**mvk-1 – MeValonate Kinase in Caenorhabditis elegans**

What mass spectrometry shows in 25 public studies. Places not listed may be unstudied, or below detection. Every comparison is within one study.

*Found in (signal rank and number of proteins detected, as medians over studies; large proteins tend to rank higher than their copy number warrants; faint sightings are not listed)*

adult worm; rank 210 of 2100 (1 study)
whole animal; rank 1100 of 4700 (4 studies, 970 to 1500)
young adult; rank 1200 of 4900 (3 studies, 700 to 3200)
embryo; rank 850 of 1900 (1 study)
whole body; rank 1400 of 5100 (5 studies, 730 to 2200)
larva; rank 1300 of 3300 (1 study)
whole organism; rank 1400 of 4100 (6 studies, 1000 to 2000)
dauer larva; rank 1300 of 3100 (1 study)
L4 larva; rank 990 of 1700 (1 study)
intestine; rank 1300 of 2100 (1 study)
gonad; rank 1800 of 2700 (1 study)

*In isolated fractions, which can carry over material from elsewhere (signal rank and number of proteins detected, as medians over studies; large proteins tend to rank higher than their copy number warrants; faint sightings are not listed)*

whole-animal lysate, soluble fraction; rank 620 of 4000 (1 study)
whole-animal lysate, insoluble fraction; rank 720 of 2700 (1 study)
whole animal, insoluble fraction; rank 1100 of 3900 (1 study)

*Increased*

insoluble fraction of lysate from non-synchronized hsp-17 deletion Caenorhabditis elegans heated at 37 °C; added Sip1 vs no added chaperone: 1.7x (n=4)

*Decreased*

single whole adult Caenorhabditis elegans worms; adult day 10 vs adult day 1: 1.6x (n=10)
single whole adult Caenorhabditis elegans worms; adult day 10 vs adult day 5: 1.8x (n=10)
insoluble protein aggregates from Caenorhabditis elegans; day 6 vs day 0, wild type: 1.7x (n=3)
insoluble fraction of lysate from non-synchronized hsp-17 deletion Caenorhabditis elegans heated at 37 °C; added Hsp16.2 vs no added chaperone: 2.3x (n=4)

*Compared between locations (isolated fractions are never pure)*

Caenorhabditis elegans; gonad vs intestine, single-worm tissue: 2.6x lower (n=6)
Caenorhabditis elegans; gonad vs intestine, tissue pooled from five worms: 2.6x lower (n=4)